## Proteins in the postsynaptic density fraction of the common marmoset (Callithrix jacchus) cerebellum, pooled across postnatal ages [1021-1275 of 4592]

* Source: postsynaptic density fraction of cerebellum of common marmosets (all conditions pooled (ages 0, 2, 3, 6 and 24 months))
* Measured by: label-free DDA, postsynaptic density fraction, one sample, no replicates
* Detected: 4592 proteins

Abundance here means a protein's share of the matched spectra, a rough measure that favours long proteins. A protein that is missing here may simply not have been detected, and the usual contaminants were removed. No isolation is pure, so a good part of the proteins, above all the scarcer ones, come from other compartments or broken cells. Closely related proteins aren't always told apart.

misshapen-like kinase 1 isoform X1 (gi1060997397): 0.026%; protein NipSnap homolog 1 (gi296191617): 0.026%; rootletin isoform X2 (gi1061010192): 0.026%; tyrosine-protein phosphatase non-receptor type 23 (gi532450771): 0.026%; opioid-binding protein/cell adhesion molecule isoform X2 (gi1060945187): 0.026%; LOW QUALITY PROTEIN: poly(rC)-binding protein 2 (gi1061016920): 0.026%; dihydropyrimidinase-related protein 1 isoform 2 (gi532337963): 0.026%; tubulin gamma-1 chain (gi296201464): 0.026%; glycogen debranching enzyme isoform 1 (gi532504255): 0.026%; 40S ribosomal protein S14 (gi532512576): 0.026%; neuropilin and tolloid-like protein 2 isoform 1 precursor (gi532272760): 0.026%; NADH dehydrogenase [ubiquinone] 1 alpha subcomplex subunit 5 (gi296210749): 0.026%; metastasis suppressor protein 1 isoform X2 (gi675736462): 0.026%; neuronal cell adhesion molecule isoform X1 (gi675673847): 0.026%; heat shock protein beta-1 (gi296192276): 0.026%; KH domain-containing, RNA-binding, signal transduction-associated protein 1 (gi296207324): 0.025%; V-type proton ATPase subunit D (gi296215312): 0.025%; 60S ribosomal protein L9 isoform X1 (gi675649807): 0.025%; wiskott-Aldrich syndrome protein family member 1 (gi296198979): 0.025%; spastin isoform X1 (gi296224141): 0.025%; LOW QUALITY PROTEIN: coiled-coil domain-containing protein 136 (gi675675826): 0.025%; DNA-(apurinic or apyrimidinic site) lyase (gi675688272): 0.025%; ribosomal L1 domain-containing protein 1 isoform X1 (gi296219619): 0.025%.
LOW QUALITY PROTEIN: treacle protein (gi1060963564): 0.025%; probable phospholipid-transporting ATPase IIA (gi1060993557): 0.025%; acyl-coenzyme A thioesterase 9, mitochondrial isoform X1 (gi390479616): 0.025%; nucleoside diphosphate kinase 3 precursor (gi532333199): 0.025%; vacuolar protein sorting-associated protein 18 homolog (gi532332949): 0.025%; cAMP-dependent protein kinase type II-alpha regulatory subunit isoform X1 (gi390475024): 0.025%; cell division cycle 5-like protein (gi296198292): 0.025%; neuronal membrane glycoprotein M6-a isoform X2 (gi390460228): 0.025%; inverted formin-2 isoform X1 (gi675693142): 0.025%; dynactin subunit 4 isoform X1 (gi296193259): 0.025%; methylcrotonoyl-CoA carboxylase subunit alpha, mitochondrial (gi1060953597): 0.025%; 26S proteasome non-ATPase regulatory subunit 2 (gi532518045): 0.025%; serine/threonine-protein phosphatase 2A catalytic subunit beta isoform (gi296221947): 0.025%; ruvB-like 1 (gi296225998): 0.025%; excitatory amino acid transporter 4 (gi1060977117): 0.025%; cytochrome b-c1 complex subunit 6, mitochondrial isoform X1 (gi296207854): 0.025%; uncharacterized protein RPL26L1 isoform X1 (gi1060964122): 0.025%; basigin isoform X1 (gi1060973528): 0.025%; OCIA domain-containing protein 1 isoform X1 (gi296196587): 0.025%; A-kinase anchor protein 9 isoform X2 (gi675673399): 0.025%; nucleolar protein 58 (gi532333177): 0.025%; ATPase family AAA domain-containing protein 1 (gi675709731): 0.025%; ERC protein 2 (gi532520494): 0.025%.
aspartate aminotransferase, cytoplasmic (gi296220967): 0.025%; neural cell adhesion molecule 2 (gi1060969353): 0.025%; tubulin alpha-8 chain (gi675640399): 0.024%; AMP deaminase 2 isoform 2 (gi532290650): 0.024%; LOW QUALITY PROTEIN: spliceosome RNA helicase DDX39B (gi675651861): 0.024%; neuron navigator 1 isoform 1 (gi532276980): 0.024%; cytoplasmic dynein 1 intermediate chain 1 isoform X2 (gi296209650): 0.024%; DNA topoisomerase 1 (gi296200465): 0.024%; protein kinase C and casein kinase substrate in neurons protein 2 isoform X3 (gi1060937455): 0.024%; ELAV-like protein 2 isoform X3 (gi675638037): 0.024%; 60S ribosomal protein L36 (gi390478415): 0.024%; actin-related protein 10 (gi675690326): 0.024%; protein phosphatase 1 regulatory inhibitor subunit 16B isoform 1 (gi532504126): 0.024%; ADP-ribosylation factor 3 (gi1061016646): 0.024%; clathrin interactor 1 isoform X1 (gi296192625): 0.024%; guanine nucleotide-binding protein G(I)/G(S)/G(O) subunit gamma-7 (gi1060975883): 0.024%; neural Wiskott-Aldrich syndrome protein (gi532519948): 0.024%; 60S ribosomal protein L11 (gi675668615): 0.024%; neuroplastin isoform X1 (gi296213654): 0.024%; 60S ribosomal protein L27 isoform X1 (gi675658525): 0.024%; epidermal growth factor receptor substrate 15 isoform X1 (gi1061011520): 0.024%; hippocalcin-like protein 1 isoform X2 (gi675724679): 0.024%; eukaryotic translation initiation factor 3 subunit F (gi675698064): 0.024%.
phosphatidylinositol 5-phosphate 4-kinase type-2 alpha isoform X1 (gi296206295): 0.024%; glutamine synthetase (gi532208183): 0.024%; integral membrane protein 2B (gi675636795): 0.024%; valine--tRNA ligase (gi532335259): 0.024%; 39S ribosomal protein L37, mitochondrial isoform X1 (gi390465990): 0.024%; eukaryotic translation initiation factor 2 subunit 1 (gi675690860): 0.024%; regulating synaptic membrane exocytosis protein 2 (gi1060957390): 0.024%; vam6/Vps39-like protein isoform X1 (gi296238032): 0.024%; cold shock domain-containing protein E1 (gi1061012835): 0.024%; ankyrin repeat and IBR domain-containing protein 1 isoform X3 (gi1061015589): 0.024%; LOW QUALITY PROTEIN: keratin, type II cytoskeletal 1 (gi296211766): 0.024%; heterogeneous nuclear ribonucleoprotein H3 isoform a (gi532441467): 0.024%; MAGUK p55 subfamily member 7 isoform X1 (gi675667272): 0.024%; protein phosphatase 1 regulatory subunit 12C isoform X2 (gi1060931246): 0.024%; ELAV-like protein 1 (gi532213181): 0.024%; fibronectin isoform X11 (gi675665619): 0.024%; zinc finger RNA-binding protein (gi390460081): 0.024%; ATP-dependent zinc metalloprotease YME1L1 (gi296206357): 0.023%; vacuolar protein sorting-associated protein 16 homolog (gi1060991921): 0.023%; guanine nucleotide-binding protein G(k) subunit alpha (gi1061012643): 0.023%; intersectin-2 isoform 1 (gi532512926): 0.023%; NADH dehydrogenase subunit 4 (mitochondrion) (gi301170777): 0.023%; twinfilin-2 (gi532504013): 0.023%.
protein disulfide-isomerase isoform X1 (gi675777894): 0.023%; gamma-aminobutyric acid receptor subunit alpha-1 (gi675642911): 0.023%; epsin-2 isoform X1 (gi675657891): 0.023%; RNA-binding protein EWS isoform 1 (gi532339911): 0.023%; thy-1 membrane glycoprotein (gi675694619): 0.023%; clusterin preproprotein (gi532449679): 0.023%; regulator of G-protein signaling 7 isoform X1 (gi675750307): 0.023%; trafficking protein particle complex subunit 9 isoform X1 (gi675736033): 0.023%; band 4.1-like protein 4B (gi1060935347): 0.023%; sister chromatid cohesion protein PDS5 homolog B (gi532518624): 0.023%; abl interactor 2 isoform X1 (gi675665179): 0.023%; dipeptidyl aminopeptidase-like protein 6 (gi1061014635): 0.023%; LOW QUALITY PROTEIN: serine/threonine-protein kinase 24 (gi390457484): 0.023%; uncharacterized protein KIAA0528 (gi532508360): 0.023%; aldehyde dehydrogenase family 3 member B1 (gi1060944342): 0.023%; E3 ubiquitin-protein ligase MYCBP2 isoform X1 (gi675636379): 0.023%; rho GTPase-activating protein 32 (gi1060944749): 0.023%; protein disulfide-isomerase A6 (gi296224489): 0.023%; eukaryotic translation initiation factor 2A isoform X1 (gi390476220): 0.023%; syntabulin isoform X2 (gi1060957316): 0.023%; dnaJ homolog subfamily B member 11 (gi296224802): 0.023%; ubiquitin-associated protein 2-like isoform a (gi532449775): 0.023%; adenylate kinase isoenzyme 1 (gi532524482): 0.023%.
28S ribosomal protein S31, mitochondrial isoform X1 (gi1061001037): 0.023%; gamma-aminobutyric acid receptor subunit alpha-6 isoform X1 (gi296192673): 0.023%; heterogeneous nuclear ribonucleoprotein A0 (gi296192806): 0.023%; fatty acid-binding protein, brain (gi296199151): 0.023%; dedicator of cytokinesis protein 1 isoform X1 (gi675712635): 0.023%; peptidyl-prolyl cis-trans isomerase FKBP8 isoform X1 (gi1060972117): 0.023%; DnaJ homolog, subfamily B, member 2 isoform b (predicted) (gi166831537): 0.023%; LOW QUALITY PROTEIN: receptor-type tyrosine-protein phosphatase S (gi1060975013): 0.023%; dystrobrevin alpha isoform X1 (gi675716445): 0.023%; claudin-11 (gi296227579): 0.023%; kinesin-like protein KIF1A isoform 2 (gi532291778): 0.023%; coatomer subunit gamma-1 (gi675730786): 0.022%; diacylglycerol kinase gamma isoform X1 (gi296224790): 0.022%; sodium channel protein type 2 subunit alpha (gi296204672): 0.022%; vesicle-associated membrane protein-associated protein B/C (gi1060993710): 0.022%; adhesion G protein-coupled receptor L3 isoform X1 (gi1060981622): 0.022%; microtubule-associated protein RP/EB family member 1 (gi675655600): 0.022%; plexin-B1 precursor (gi532339861): 0.022%; hypoxia up-regulated protein 1 isoform X1 (gi1060941629): 0.022%; protein FAM98B (gi296214231): 0.022%; nucleoside diphosphate kinase B (gi325910863): 0.022%; MAP6 domain-containing protein 1 (gi532510107): 0.022%; phospholipid hydroperoxide glutathione peroxidase, mitochondrial-like (gi1061019699): 0.022%.
PC4 and SFRS1-interacting protein isoform X1 (gi296189958): 0.022%; apoptosis inhibitor 5 isoform X2 (gi675699788): 0.022%; synaptic vesicle membrane protein VAT-1 homolog-like (gi390477946): 0.022%; far upstream element-binding protein 3 isoform X1 (gi675639761): 0.022%; potassium voltage-gated channel subfamily D member 2 (gi1061015467): 0.022%; GRIP1-associated protein 1 isoform 1 (gi532523306): 0.022%; IQ motif and SEC7 domain-containing protein 3 isoform 1 (gi532275048): 0.022%; neurabin-1 isoform X1 (gi1061014060): 0.022%; protein kinase C alpha type (gi1060998649): 0.022%; dystrophia myotonica WD repeat-containing protein (gi1060973506): 0.022%; malate dehydrogenase, cytoplasmic isoform 2 (gi532209689): 0.022%; eukaryotic translation initiation factor 3 subunit G (gi675757724): 0.022%; hsc70-interacting protein (gi296191930): 0.022%; importin subunit alpha-7 isoform X1 (gi675669090): 0.022%; disco-interacting protein 2 homolog C (gi532509319): 0.022%; 28S ribosomal protein S9, mitochondrial (gi296223169): 0.022%; myosin light chain 6B (gi532504646): 0.022%; 60S ribosomal protein L35a (gi675741689): 0.022%; heterogeneous nuclear ribonucleoprotein H2 (gi675768460): 0.022%; oxysterol-binding protein-related protein 8 isoform X1 (gi1061017481): 0.022%; D-beta-hydroxybutyrate dehydrogenase, mitochondrial isoform X2 (gi1060953907): 0.022%; E3 ubiquitin-protein ligase HECW2 (gi296205138): 0.022%; inositol 1,4,5-trisphosphate receptor type 2 (gi532514088): 0.022%.
60S ribosomal protein L27a (gi296217495): 0.022%; core histone macro-H2A.1 isoform X1 (gi1060963138): 0.022%; 28S ribosomal protein S5, mitochondrial isoform X1 (gi1060951102): 0.022%; LOW QUALITY PROTEIN: ADP-ribosylation factor GTPase-activating protein 1 (gi1060993969): 0.022%; 14-3-3 protein beta/alpha (gi675656793): 0.021%; TNF receptor-associated factor 3 isoform X1 (gi1060940686): 0.021%; mitochondrial carnitine/acylcarnitine carrier protein (gi296225150): 0.021%; arf-GAP with GTPase, ANK repeat and PH domain-containing protein 2 isoform X1 (gi296212168): 0.021%; protein-L-isoaspartate(D-aspartate) O-methyltransferase isoform X1 (gi296199435): 0.021%; serine/arginine-rich splicing factor 4 (gi296207272): 0.021%; delta(3,5)-Delta(2,4)-dienoyl-CoA isomerase, mitochondrial isoform X1 (gi675760998): 0.021%; MARCKS-related protein (gi1061010775): 0.021%; voltage-dependent calcium channel gamma-2 subunit (gi532506114): 0.021%; protein argonaute-1 isoform X1 (gi675669288): 0.021%; tropomodulin-3 (gi296214024): 0.021%; armadillo repeat-containing X-linked protein 1 (gi532448989): 0.021%; LOW QUALITY PROTEIN: rho-associated protein kinase 2 (gi1060953002): 0.021%; eukaryotic translation initiation factor 4B isoform X1 (gi1061016844): 0.021%; ataxin-2 isoform X1 (gi675683417): 0.021%; phosphatidylinositol 4-phosphate 5-kinase type-1 alpha isoform X1 (gi675742731): 0.021%; NADH dehydrogenase [ubiquinone] 1 beta subcomplex subunit 3 (gi675665051): 0.021%; ribosome-recycling factor, mitochondrial (gi390458316): 0.021%; oligodendrocyte-myelin glycoprotein (gi296202091): 0.021%.
disabled homolog 2-interacting protein isoform 1 (gi532513598): 0.021%; elongation factor 1-delta (gi1060956932): 0.021%; nuclear pore complex protein Nup205 (gi532514538): 0.021%; GTP-binding nuclear protein Ran (gi675684691): 0.021%; myotubularin-related protein 10 (gi1061002432): 0.021%; NAD-dependent malic enzyme, mitochondrial (gi296222671): 0.021%; 39S ribosomal protein L11, mitochondrial (gi296218858): 0.021%; sickle tail protein homolog isoform X1 (gi1061009225): 0.021%; NADH-cytochrome b5 reductase 3 isoform X1 (gi1060937442): 0.021%; dolichyl-diphosphooligosaccharide--protein glycosyltransferase 48 kDa subunit (gi296206929): 0.021%; proline-rich transmembrane protein 2 isoform 2 (gi532206145): 0.021%; putative 2-oxoglutarate dehydrogenase E1 component DHKTD1, mitochondrial (gi532437451): 0.021%; scaffold attachment factor B1 isoform 1 (gi532348439): 0.021%; parvalbumin alpha isoform X1 (gi675641357): 0.021%; LOW QUALITY PROTEIN: DNA damage-binding protein 1 (gi675701540): 0.021%; nuclear pore complex protein Nup93 (gi675751282): 0.021%; ATP-dependent 6-phosphofructokinase, liver type isoform X1 (gi675755692): 0.021%; cortactin-binding protein 2 (gi296210092): 0.021%; eukaryotic translation initiation factor 3 subunit H (gi296227322): 0.021%; ubiquitin carboxyl-terminal hydrolase 5 isoform 1 (gi532519798): 0.021%; mitochondrial glutamate carrier 2 isoform X1 (gi1060936515): 0.021%; propionyl-CoA carboxylase alpha chain, mitochondrial isoform a precursor (gi532443447): 0.021%; WAS/WASL-interacting protein family member 2 (gi675680214): 0.021%.
synaptosomal-associated protein 23 isoform X1 (gi675775854): 0.021%; 60S ribosomal protein L31 (gi1060987816): 0.021%; 40S ribosomal protein S24 (gi675760722): 0.021%; gamma-soluble NSF attachment protein isoform X1 (gi296222218): 0.02%; adaptin ear-binding coat-associated protein 1 (gi296211321): 0.02%; 116 kDa U5 small nuclear ribonucleoprotein component isoform X1 (gi296201672): 0.02%; 39S ribosomal protein L24, mitochondrial (gi675744195): 0.02%; LOW QUALITY PROTEIN: plasma membrane calcium-transporting ATPase 3 (gi1061020766): 0.02%; dnaJ homolog subfamily B member 1 (gi532516526): 0.02%; myelin-associated oligodendrocyte basic protein isoform X1 (gi1060958752): 0.02%; poly(A) RNA polymerase, mitochondrial isoform X1 (gi296206391): 0.02%; diacylglycerol kinase epsilon (gi675660152): 0.02%; serine/arginine-rich splicing factor 3 (gi532520286): 0.02%; mitochondrial import inner membrane translocase subunit TIM50 isoform X1 (gi1060972003): 0.02%; serine protease HTRA2, mitochondrial (gi1060951757): 0.02%; 60S ribosomal protein L34 (gi675648252): 0.02%; serine hydroxymethyltransferase, mitochondrial isoform X2 (gi675680471): 0.02%; acyl-CoA-binding domain-containing protein 5 isoform 1 (gi532200811): 0.02%; calnexin (gi1060963814): 0.02%; 3-ketoacyl-CoA thiolase, peroxisomal isoform a (gi532334793): 0.02%; polypyrimidine tract-binding protein 2 (gi532348959): 0.02%; fibronectin type III and SPRY domain-containing protein 1 (gi1060974801): 0.02%; polyadenylate-binding protein 4 isoform X1 (gi1061011007): 0.02%.
electron transfer flavoprotein subunit alpha, mitochondrial (gi296236845): 0.02%; LOW QUALITY PROTEIN: tumor suppressor p53-binding protein 1 (gi675686625): 0.02%; LOW QUALITY PROTEIN: exonuclease 3'-5' domain-containing protein 2 (gi296215361): 0.02%; protein SCO1 homolog, mitochondrial (gi1060994791): 0.02%; ermin (gi675664213): 0.02%; guanine nucleotide-binding protein subunit alpha-13 isoform X1 (gi296202997): 0.02%; leucine-rich repeat-containing protein 47 isoform X1 (gi296206553): 0.02%; tropomodulin-1 isoform X1 (gi1060935144): 0.02%; protein FAM126B isoform X1 (gi1061005621): 0.02%; BAG family molecular chaperone regulator 5 isoform X1 (gi675692955): 0.02%; 28S ribosomal protein S23, mitochondrial isoform X1 (gi296202391): 0.02%; peptide deformylase, mitochondrial (gi296231447): 0.02%; LOW QUALITY PROTEIN: pyruvate dehydrogenase kinase, isozyme 2 (gi675660315): 0.02%; casein kinase II subunit alpha' (gi1060968055): 0.02%; phosphatidylinositol 4-phosphate 5-kinase type-1 gamma (gi675756643): 0.02%; succinyl-CoA ligase (gi675720323): 0.02%; protein deglycase DJ-1 isoform X1 (gi675667949): 0.02%; guanine nucleotide-binding protein G(I)/G(S)/G(O) subunit gamma-3 (gi1060943898): 0.02%; eukaryotic translation initiation factor 3 subunit J isoform X1 (gi390468612): 0.02%; profilin-2 isoform X2 (gi390476228): 0.02%; inactive hydroxysteroid dehydrogenase-like protein 1 (gi1060967110): 0.02%; heterogeneous nuclear ribonucleoprotein U-like protein 1 (gi296233871): 0.02%; apoptosis-inducing factor 3 isoform X5 (gi675640583): 0.02%.
very-long-chain (3R)-3-hydroxyacyl-CoA dehydratase 3 (gi296213492): 0.02%; MAP/microtubule affinity-regulating kinase 3 (gi1060940704): 0.02%.